Cytosolic phospholipase A2 (Pla2g4a), Rattus norvegicus [P50393]

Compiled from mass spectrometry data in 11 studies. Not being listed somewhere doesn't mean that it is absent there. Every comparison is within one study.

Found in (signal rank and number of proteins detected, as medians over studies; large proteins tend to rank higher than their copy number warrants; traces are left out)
- NR8383 cells | rank 380 of 6000 (1 study)
- C6 cells | rank 750 of 1300 (1 study)
- glomerulus | rank 2600 of 6200 (1 study)
- spleen | rank 1800 of 2600 (1 study)
- spinal cord | rank 3100 of 6700 (2 studies, 2300 to 3800)
- cardiomyocytes | rank 3000 of 5500 (1 study)
- kidney | rank 4900 of 7600 (2 studies, 4600 to 5100)

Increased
- angiotumoroids of primary rat breast tumor cells co-cultured with adipose-derived microvascular fragments in low-attachment culture vs spheroids of primary rat breast tumor cells grown in low-attachment culture; angiotumoroid (tumor cells plus microvascular fragments) vs tumor cell spheroid: 4× (n=4)
- angiotumoroids of primary rat breast tumor cells co-cultured with adipose-derived microvascular fragments in low-attachment culture vs spheroids of rat adipose-derived microvascular fragments grown in low-attachment culture; angiotumoroid (tumor cells plus microvascular fragments) vs microvascular fragment spheroid: 1.6× (n=4)

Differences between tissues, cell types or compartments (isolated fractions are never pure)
- Rattus norvegicus; tubules vs glomeruli, after ex vivo perifusion: 5.4× lower (n=3)

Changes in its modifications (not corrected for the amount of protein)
- S434 phosphorylation (P50393): differentiated rat L6 myotubes; hyperosmotic stress vs untreated: 1.9× lower (n=3)